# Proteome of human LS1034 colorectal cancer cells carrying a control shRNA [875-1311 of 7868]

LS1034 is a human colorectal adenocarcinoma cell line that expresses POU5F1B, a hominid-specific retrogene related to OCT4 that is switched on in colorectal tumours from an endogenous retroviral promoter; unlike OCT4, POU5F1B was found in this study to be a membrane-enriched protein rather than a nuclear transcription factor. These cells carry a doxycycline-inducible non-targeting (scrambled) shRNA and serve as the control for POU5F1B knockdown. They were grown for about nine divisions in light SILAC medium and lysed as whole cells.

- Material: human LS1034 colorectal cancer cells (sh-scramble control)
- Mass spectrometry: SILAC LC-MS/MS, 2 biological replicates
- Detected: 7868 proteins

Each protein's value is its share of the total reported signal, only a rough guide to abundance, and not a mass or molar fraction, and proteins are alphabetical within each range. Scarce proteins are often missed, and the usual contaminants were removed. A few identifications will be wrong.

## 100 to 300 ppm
Symbol,Protein
ABCD3,ATP-binding cassette sub-family D member 3
ABHD10,"Palmitoyl-protein thioesterase ABHD10, mitochondrial"
ABHD14B,Putative protein-lysine deacylase ABHD14B
ACAA1,"3-ketoacyl-CoA thiolase, peroxisomal"
ACACA,Acetyl-CoA carboxylase 1
ACOT9,"Acyl-coenzyme A thioesterase 9, mitochondrial"
ACP1,Low molecular weight phosphotyrosine protein phosphatase
ADAM10,Disintegrin and metalloproteinase domain-containing protein 10
ADD1,Alpha-adducin
AFG3L2,Mitochondrial inner membrane m-AAA protease component AFG3L2
AGL,Glycogen debranching enzyme
AGR2,Anterior gradient protein 2 homolog
AHCTF1,Protein ELYS
AIMP1,Aminoacyl tRNA synthase complex-interacting multifunctional protein 1
AIMP2,Aminoacyl tRNA synthase complex-interacting multifunctional protein 2
AIP,AH receptor-interacting protein
AKAP9,A-kinase anchor protein 9
AKR1A1,Aldo-keto reductase family 1 member A1
ALDH1A1,Aldehyde dehydrogenase 1A1
ALDH3A2,Aldehyde dehydrogenase family 3 member A2
ANKHD1,Ankyrin repeat and KH domain-containing protein 1
ANXA7,Annexin A7
AP1B1,AP-1 complex subunit beta-1
AP1G1,AP-1 complex subunit gamma-1
AP1M1,AP-1 complex subunit mu-1
AP3B1,AP-3 complex subunit beta-1
AP3D1,AP-3 complex subunit delta-1
API5,Apoptosis inhibitor 5
APRT,Adenine phosphoribosyltransferase
ARFGEF2,Brefeldin A-inhibited guanine nucleotide-exchange protein 2
ARHGAP18,Rho GTPase-activating protein 18
ARPC3,Actin-related protein 2/3 complex subunit 3
ATAD3A,ATPase family AAA domain-containing protein 3A
ATP5PO,"ATP synthase peripheral stalk subunit OSCP, mitochondrial"
ATP6V1C1,V-type proton ATPase subunit C 1
ATXN2L,Ataxin-2-like protein
BANF1,Barrier-to-autointegration factor
BCL2L2,Bcl-2-like protein 2
BIN1,Myc box-dependent-interacting protein 1
BIRC6,Dual E2 ubiquitin-conjugating enzyme/E3 ubiquitin-protein ligase BIRC6
BLVRB,Flavin reductase (NADPH)
BOP1,Ribosome biogenesis protein BOP1
BZW2,eIF5-mimic protein 1
C1QBP,"Complement component 1 Q subcomponent-binding protein, mitochondrial"
CAB39L,Calcium-binding protein 39-like
CAPG,Macrophage-capping protein
CAPN2,Calpain-2 catalytic subunit
CARM1,Histone-arginine methyltransferase CARM1
CARS1,"Cysteine--tRNA ligase, cytoplasmic"
CBR1,Carbonyl reductase [NADPH] 1
CCAR1,Cell division cycle and apoptosis regulator protein 1
CCDC47,PAT complex subunit CCDC47
CCDC6,Coiled-coil domain-containing protein 6
CD2AP,CD2-associated protein
CD63,CD63 antigen
CDC37,Hsp90 co-chaperone Cdc37
CDC42,Cell division control protein 42 homolog
CDC5L,Cell division cycle 5-like protein
CDK1,Cyclin-dependent kinase 1
CEMIP,Cell migration-inducing and hyaluronan-binding protein
CENPF,Centromere protein F
CHCHD3,MICOS complex subunit MIC19
CISD2,CDGSH iron-sulfur domain-containing protein 2
CLINT1,Clathrin interactor 1
CLIP1,CAP-Gly domain-containing linker protein 1
CLK3,Dual specificity protein kinase CLK3
CLPB,Mitochondrial disaggregase
CLTB,Clathrin light chain B
CMAS,N-acylneuraminate cytidylyltransferase
CNP,"2',3'-cyclic-nucleotide 3'-phosphodiesterase"
CNPY2,Protein canopy homolog 2
COPG2,Coatomer subunit gamma-2
COPS2,COP9 signalosome complex subunit 2
COPS4,COP9 signalosome complex subunit 4
CORO7,Coronin-7
COTL1,Coactosin-like protein
CPSF1,Cleavage and polyadenylation specificity factor subunit 1
CPSF6,Cleavage and polyadenylation specificity factor subunit 6
CPT2,"Carnitine O-palmitoyltransferase 2, mitochondrial"
CSK,Tyrosine-protein kinase CSK
CSNK2A2,Casein kinase II subunit alpha'
CSNK2B,Casein kinase II subunit beta
CSRP1,Cysteine and glycine-rich protein 1
CSTF3,Cleavage stimulation factor subunit 3
CTBP2,C-terminal-binding protein 2
CTSA,Lysosomal protective protein
CUL1,Cullin-1
CUL4B,Cullin-4B
CYC1,"Cytochrome c1, heme protein, mitochondrial"
CYFIP1,Cytoplasmic FMR1-interacting protein 1
CYRIB,CYFIP-related Rac1 interactor B
DAD1,Dolichyl-diphosphooligosaccharide--protein glycosyltransferase subunit DAD1
DAP3,Small ribosomal subunit protein mS29
DARS2,"Aspartate--tRNA ligase, mitochondrial"
DAZAP1,DAZ-associated protein 1
DBI,Acyl-CoA-binding protein
DBNL,Drebrin-like protein
DCTN2,Dynactin subunit 2
DCTN4,Dynactin subunit 4
DCTPP1,dCTP pyrophosphatase 1
DDX27,Probable ATP-dependent RNA helicase DDX27
DECR1,"2,4-dienoyl-CoA reductase [(3E)-enoyl-CoA-producing], mitochondrial"
DEK,Protein DEK
DIS3,Exosome complex exonuclease RRP44
DKC1,H/ACA ribonucleoprotein complex subunit DKC1
DNAJA2,DnaJ homolog subfamily A member 2
DNAJB1,DnaJ homolog subfamily B member 1
DNAJC13,DnaJ homolog subfamily C member 13
DNAJC3,DnaJ homolog subfamily C member 3
DNPEP,Aspartyl aminopeptidase
DPM1,Dolichol-phosphate mannosyltransferase subunit 1
DPP4,Dipeptidyl peptidase 4
DRG1,Developmentally-regulated GTP-binding protein 1
DST,Dystonin
DTYMK,Thymidylate kinase
DUT,"Deoxyuridine 5'-triphosphate nucleotidohydrolase, mitochondrial"
DYNC1I2,Cytoplasmic dynein 1 intermediate chain 2
ECH1,"Delta(3,5)-Delta(2,4)-dienoyl-CoA isomerase, mitochondrial"
EDC4,Enhancer of mRNA-decapping protein 4
EFL1,Elongation factor-like GTPase 1
EIF2S2,Eukaryotic translation initiation factor 2 subunit 2
EIF3H,Eukaryotic translation initiation factor 3 subunit H
EIF4B,Eukaryotic translation initiation factor 4B
ELOC,Elongin-C
EMC1,ER membrane protein complex subunit 1
EMG1,Ribosomal RNA small subunit methyltransferase NEP1
EPHA2,Ephrin type-A receptor 2
EPS8L1,Epidermal growth factor receptor kinase substrate 8-like protein 1
ERAP1,Endoplasmic reticulum aminopeptidase 1
ERLIN2,Erlin-2
ERMP1,Endoplasmic reticulum metallopeptidase 1
ESYT1,Extended synaptotagmin-1
ETHE1,"Persulfide dioxygenase ETHE1, mitochondrial"
EWSR1,RNA-binding protein EWS
EXOC5,Exocyst complex component 5
F1MVK1,
FAF2,FAS-associated factor 2
FAHD1,"Oxaloacetate tautomerase FAHD1, mitochondrial"
FARSA,Phenylalanine--tRNA ligase alpha subunit
FERMT1,Fermitin family homolog 1
FKBP1A,Peptidyl-prolyl cis-trans isomerase FKBP1A
FLII,Protein flightless-1 homolog
FTSJ3,pre-rRNA 2'-O-ribose RNA methyltransferase FTSJ3
FUS,RNA-binding protein FUS
FXR1,RNA-binding protein FXR1
GALE,UDP-glucose 4-epimerase
GALK2,N-acetylgalactosamine kinase
GALNT2,Polypeptide N-acetylgalactosaminyltransferase 2
GAPVD1,GTPase-activating protein and VPS9 domain-containing protein 1
GBF1,Golgi-specific brefeldin A-resistance guanine nucleotide exchange factor 1
GDI1,Rab GDP dissociation inhibitor alpha
GET3,ATPase GET3
GGCT,Gamma-glutamylcyclotransferase
GLB1,Beta-galactosidase
GLO1,Lactoylglutathione lyase
GLOD4,Glyoxalase domain-containing protein 4
GNB1,Guanine nucleotide-binding protein G(I)/G(S)/G(T) subunit beta-1
GOLGB1,Golgin subfamily B member 1
GPS1,COP9 signalosome complex subunit 1
GRHPR,Glyoxylate reductase/hydroxypyruvate reductase
GRSF1,G-rich sequence factor 1
HCFC1,Host cell factor 1
HDAC2,Histone deacetylase 2
HIP1R,Huntingtin-interacting protein 1-related protein
HMBS,Porphobilinogen deaminase
HMGA1,High mobility group protein HMG-I/HMG-Y
HNRNPDL,Heterogeneous nuclear ribonucleoprotein D-like
HNRNPH2,Heterogeneous nuclear ribonucleoprotein H2
HNRNPH3,Heterogeneous nuclear ribonucleoprotein H3
HP1BP3,Heterochromatin protein 1-binding protein 3
HPRT1,Hypoxanthine-guanine phosphoribosyltransferase
HSD17B12,Very-long-chain 3-oxoacyl-CoA reductase
HSPG2,Basement membrane-specific heparan sulfate proteoglycan core protein
HTATIP2,Protein HTATIP2
IGF2BP2,Insulin-like growth factor 2 mRNA-binding protein 2
ILK,Scaffold protein ILK
INF2,Inverted formin-2
IPO4,Importin-4
IPO9,Importin-9
ITPR2,"Inositol 1,4,5-trisphosphate-gated calcium channel ITPR2"
ITPRID2,Protein ITPRID2
KIF11,Kinesin-like protein KIF11
KIF4A,Chromosome-associated kinesin KIF4A
KLC1,Kinesin light chain 1
KMT2A,Histone-lysine N-methyltransferase 2A
KPNA3,Importin subunit alpha-4
KPNA6,Importin subunit alpha-7
LACTB2,Endoribonuclease LACTB2
LAMP1,Lysosome-associated membrane glycoprotein 1
LAMP2,Lysosome-associated membrane glycoprotein 2
LBR,Delta(14)-sterol reductase LBR
LIPH,Lipase member H
LLGL2,LLGL scribble cell polarity complex component 2
LMAN1,Protein ERGIC-53
LRBA,Lipopolysaccharide-responsive and beige-like anchor protein
LRRFIP1,Leucine-rich repeat flightless-interacting protein 1
LSS,Lanosterol synthase
MACROD1,ADP-ribose glycohydrolase MACROD1
MAN2A1,Alpha-mannosidase 2
MAN2C1,Alpha-mannosidase 2C1
MANF,Mesencephalic astrocyte-derived neurotrophic factor
MCCC2,"Methylcrotonoyl-CoA carboxylase beta chain, mitochondrial"
MCTS1/MCTS2,Malignant T-cell-amplified sequence 1
ME2,"NAD-dependent malic enzyme, mitochondrial"
METAP1,Methionine aminopeptidase 1
MICAL1,[F-actin]-monooxygenase MICAL1
MPI,Mannose-6-phosphate isomerase
MRE11,Double-strand break repair protein MRE11
MRPL1,Large ribosomal subunit protein uL1m
MRPL37,Large ribosomal subunit protein mL37
MRPS16,Small ribosomal subunit protein bS16m
MSH2,DNA mismatch repair protein Msh2
MT-CO2,Cytochrome c oxidase subunit 2
MTA2,Metastasis-associated protein MTA2
MTCH2,Mitochondrial carrier homolog 2
MTDH,Protein LYRIC
MTREX,Exosome RNA helicase MTR4
MUC13,Mucin-13
MYBBP1A,Myb-binding protein 1A
MYG1,MYG1 exonuclease
MYO18A,Unconventional myosin-XVIIIa
MYO1C,Unconventional myosin-Ic
NAE1,NEDD8-activating enzyme E1 regulatory subunit
NCAPG,Condensin complex subunit 3
NCKAP1,Nck-associated protein 1
NCLN,BOS complex subunit NCLN
NDUFA10,"NADH dehydrogenase [ubiquinone] 1 alpha subcomplex subunit 10, mitochondrial"
NDUFA4,Cytochrome c oxidase subunit NDUFA4
NDUFA9,"NADH dehydrogenase [ubiquinone] 1 alpha subcomplex subunit 9, mitochondrial"
NDUFS2,"NADH dehydrogenase [ubiquinone] iron-sulfur protein 2, mitochondrial"
NDUFS3,"NADH dehydrogenase [ubiquinone] iron-sulfur protein 3, mitochondrial"
NDUFV1,"NADH dehydrogenase [ubiquinone] flavoprotein 1, mitochondrial"
NIP7,60S ribosome subunit biogenesis protein NIP7 homolog
NIT2,Omega-amidase NIT2
NMT1,Glycylpeptide N-tetradecanoyltransferase 1
NOLC1,Nucleolar and coiled-body phosphoprotein 1
NSDHL,"Sterol-4-alpha-carboxylate 3-dehydrogenase, decarboxylating"
NSUN2,RNA cytosine C(5)-methyltransferase NSUN2
NUCB1,Nucleobindin-1
NUDT21,Cleavage and polyadenylation specificity factor subunit 5
NUP107,Nuclear pore complex protein Nup107
NUP155,Nuclear pore complex protein Nup155
NUP214,Nuclear pore complex protein Nup214
NUP98,Nuclear pore complex protein Nup98-Nup96
OAS1,2'-5'-oligoadenylate synthase 1
OAS3,2'-5'-oligoadenylate synthase 3
OCIAD1,OCIA domain-containing protein 1
OCIAD2,OCIA domain-containing protein 2
OPA1,"Dynamin-like GTPase OPA1, mitochondrial"
OSBP,Oxysterol-binding protein 1
OXSR1,Serine/threonine-protein kinase OSR1
PACSIN2,Protein kinase C and casein kinase substrate in neurons protein 2
PAFAH1B1,Platelet-activating factor acetylhydrolase IB subunit beta
PAFAH1B2,Platelet-activating factor acetylhydrolase IB subunit alpha2
PARK7,Parkinson disease protein 7
PARN,Poly(A)-specific ribonuclease PARN
PARP14,Protein mono-ADP-ribosyltransferase PARP14
PARP9,Protein mono-ADP-ribosyltransferase PARP9
PBDC1,Protein PBDC1
PCBD1,Pterin-4-alpha-carbinolamine dehydratase
PCMT1,Protein-L-isoaspartate(D-aspartate) O-methyltransferase
PDE12,"2',5'-phosphodiesterase 12"
PDXK,Pyridoxal kinase
PES1,Pescadillo homolog
PFAS,Phosphoribosylformylglycinamidine synthase
PFDN2,Prefoldin subunit 2
PFDN5,Prefoldin subunit 5
PGM2,Phosphopentomutase
PGRMC1,Membrane-associated progesterone receptor component 1
PITPNB,Phosphatidylinositol transfer protein beta isoform
PLEKHA5,Pleckstrin homology domain-containing family A member 5
PLOD3,Multifunctional procollagen lysine hydroxylase and glycosyltransferase LH3
PLXNB2,Plexin-B2
PMPCA,Mitochondrial-processing peptidase subunit alpha
PNN,Pinin
POLR1A,DNA-directed RNA polymerase I subunit RPA1
PON2,Serum paraoxonase/arylesterase 2
PPAT,Amidophosphoribosyltransferase
PPFIA1,Liprin-alpha-1
PPID,Peptidyl-prolyl cis-trans isomerase D
PPME1,Protein phosphatase methylesterase 1
PPP1R12A,Protein phosphatase 1 regulatory subunit 12A
PPP2R2A,Serine/threonine-protein phosphatase 2A 55 kDa regulatory subunit B alpha isoform
PPP5C,Serine/threonine-protein phosphatase 5
PRKAR2A,cAMP-dependent protein kinase type II-alpha regulatory subunit
PRMT5,Protein arginine N-methyltransferase 5
PRPF40A,Pre-mRNA-processing factor 40 homolog A
PRRC2C,Protein PRRC2C
PSAP,Prosaposin
PSMB4,Proteasome subunit beta type-4
PSMB7,Proteasome subunit beta type-7
PSMB8,Proteasome subunit beta type-8
PSMC1,26S proteasome regulatory subunit 4
PSMC2,26S proteasome regulatory subunit 7
PSMC4,26S proteasome regulatory subunit 6B
PSMD14,26S proteasome non-ATPase regulatory subunit 14
PSMD4,26S proteasome non-ATPase regulatory subunit 4
PSMD7,26S proteasome non-ATPase regulatory subunit 7
PSMD8,26S proteasome non-ATPase regulatory subunit 8
PSPC1,Paraspeckle component 1
PTBP3,Polypyrimidine tract-binding protein 3
PTCD3,Small ribosomal subunit protein mS39
PTGES2,Prostaglandin E synthase 2
PTPN11,Tyrosine-protein phosphatase non-receptor type 11
PTPN23,Tyrosine-protein phosphatase non-receptor type 23
PTPN6,Tyrosine-protein phosphatase non-receptor type 6
PTPRK,Receptor-type tyrosine-protein phosphatase kappa
PUM3,Pumilio homolog 3
RBBP4,Histone-binding protein RBBP4
RBM12,RNA-binding protein 12
RBM14,RNA-binding protein 14
RBM17,Splicing factor 45
RBM25,RNA-binding protein 25
RBM39,RNA-binding protein 39
RBM4,RNA-binding protein 4
RBM47,RNA-binding protein 47
RBM8A,RNA-binding protein 8A
RETSAT,"All-trans-retinol 13,14-reductase"
RIF1,Telomere-associated protein RIF1
RO60,RNA-binding protein RO60
RPL10,Large ribosomal subunit protein uL16
RPS15,Small ribosomal subunit protein uS19
RPS23,Small ribosomal subunit protein uS12
RPS26P11/RPS26,Putative ribosomal protein eS26-like
RPS6,Small ribosomal subunit protein eS6
RPS6KA3,Ribosomal protein S6 kinase alpha-3
RRM2,Ribonucleoside-diphosphate reductase subunit M2
RRP12,RRP12-like protein
RTN3,Reticulon-3
RTRAF,"RNA transcription, translation and transport factor protein"
S100A14,Protein S100-A14
S100A16,Protein S100-A16
SAMHD1,Deoxynucleoside triphosphate triphosphohydrolase SAMHD1
SAMM50,Sorting and assembly machinery component 50 homolog
SART1,U4/U6.U5 tri-snRNP-associated protein 1
SCFD1,Sec1 family domain-containing protein 1
SCRIB,Protein scribble homolog
SEC11A,Signal peptidase complex catalytic subunit SEC11A
SEC16A,Protein transport protein Sec16A
SEC22B,Vesicle-trafficking protein SEC22b
SEC23B,Protein transport protein Sec23B
SEC24C,Protein transport protein Sec24C
SEC61A1,Protein transport protein Sec61 subunit alpha isoform 1
SEPTIN11,Septin-11
SERPINB5,Serpin B5
SERPINB6,Serpin B6
SF3A3,Splicing factor 3A subunit 3
SFXN3,Sideroflexin-3
SGPL1,Sphingosine-1-phosphate lyase 1
SGTA,Small glutamine-rich tetratricopeptide repeat-containing protein alpha
SH3GL1,Endophilin-A2
SH3GLB2,Endophilin-B2
SKP1,S-phase kinase-associated protein 1
SLC2A3/SLC2A14,"Solute carrier family 2, facilitated glucose transporter member 3"
SMARCC2,SWI/SNF complex subunit SMARCC2
SMU1,WD40 repeat-containing protein SMU1
SNRPA,U1 small nuclear ribonucleoprotein A
SNU13,NHP2-like protein 1
SNX1,Sorting nexin-1
SON,Protein SON
SPAG9,C-Jun-amino-terminal kinase-interacting protein 4
SPATS2L,SPATS2-like protein
SPCS2,Signal peptidase complex subunit 2
SPTLC1,Serine palmitoyltransferase 1
SRPRB,Signal recognition particle receptor subunit beta
SRRT,Serrate RNA effector molecule homolog
SRSF1,Serine/arginine-rich splicing factor 1
SRSF7,Serine/arginine-rich splicing factor 7
SSBP1,"Single-stranded DNA-binding protein, mitochondrial"
SSR4,Translocon-associated protein subunit delta
STAG2,Cohesin subunit SA-2
STT3B,Dolichyl-diphosphooligosaccharide--protein glycosyltransferase subunit STT3B
STXBP2,Syntaxin-binding protein 2
SULT1A1/SULT1A2,Sulfotransferase 1A1
SUN2,SUN domain-containing protein 2
SYAP1,Synapse-associated protein 1
TAF15,TATA-binding protein-associated factor 2N
TARDBP,TAR DNA-binding protein 43
TBL2,Transducin beta-like protein 2
TBL3,Transducin beta-like protein 3
TBRG4,FAST kinase domain-containing protein 4
TCOF1,Treacle protein
TGFBI,Transforming growth factor-beta-induced protein ig-h3
THRAP3,Thyroid hormone receptor-associated protein 3
THUMPD2,U6 snRNA (guanine-N(2))-methyltransferase THUMPD2
TICAM2/TMED7,TIR domain-containing adapter molecule 2
TIMM44,Mitochondrial import inner membrane translocase subunit TIM44
TM9SF2,Transmembrane 9 superfamily member 2
TM9SF3,Transmembrane 9 superfamily member 3
TM9SF4,Transmembrane 9 superfamily member 4
TMEM214,Transmembrane protein 214
TMEM43,Transmembrane protein 43
TMT1B,Thiol S-methyltransferase TMT1B
TMX1,Thioredoxin-related transmembrane protein 1
TOMM40,Mitochondrial import receptor subunit TOM40 homolog
TP53BP1,TP53-binding protein 1
TPRN,Taperin
TRA2B,Transformer-2 protein homolog beta
TRIM29,Tripartite motif-containing protein 29
TRIP11,Thyroid receptor-interacting protein 11
TRMT10C,tRNA methyltransferase 10 homolog C
TSFM,"Elongation factor Ts, mitochondrial"
TSPAN8,Tetraspanin-8
TTLL12,Tubulin--tyrosine ligase-like protein 12
TUBB2B,Tubulin beta-2B chain
TXLNA,Alpha-taxilin
TXNDC17,Thioredoxin domain-containing protein 17
U2AF1,Splicing factor U2AF 35 kDa subunit
UBA2,SUMO-activating enzyme subunit 2
UBAP2L,Ubiquitin-associated protein 2-like
UBE2C,Ubiquitin-conjugating enzyme E2 C
UBE2I,SUMO-conjugating enzyme UBC9
UBE2V1,Ubiquitin-conjugating enzyme E2 variant 1
UBR5,E3 ubiquitin-protein ligase UBR5
UBXN1,UBX domain-containing protein 1
UCHL5,Ubiquitin carboxyl-terminal hydrolase isozyme L5
USP10,Ubiquitin carboxyl-terminal hydrolase 10
USP9X,Ubiquitin carboxyl-terminal hydrolase 9X
VAMP8,Vesicle-associated membrane protein 8
VAPA,Vesicle-associated membrane protein-associated protein A
VASP,Vasodilator-stimulated phosphoprotein
VIPAS39,Spermatogenesis-defective protein 39 homolog
VPS13C,Intermembrane lipid transfer protein VPS13C
VPS4A,Vacuolar protein sorting-associated protein 4A
VWA8,von Willebrand factor A domain-containing protein 8
WASHC5,WASH complex subunit 5
WDR12,Ribosome biogenesis protein WDR12
WDR43,WD repeat-containing protein 43
XPNPEP1,Xaa-Pro aminopeptidase 1
XPO7,Exportin-7
YBX1,Y-box-binding protein 1
YWHAH,14-3-3 protein eta
ZC3HAV1,Zinc finger CCCH-type antiviral protein 1
ZMPSTE24,CAAX prenyl protease 1 homolog
ZNF326,DBIRD complex subunit ZNF326
ZNF638,Zinc finger protein 638
ZPR1,Zinc finger protein ZPR1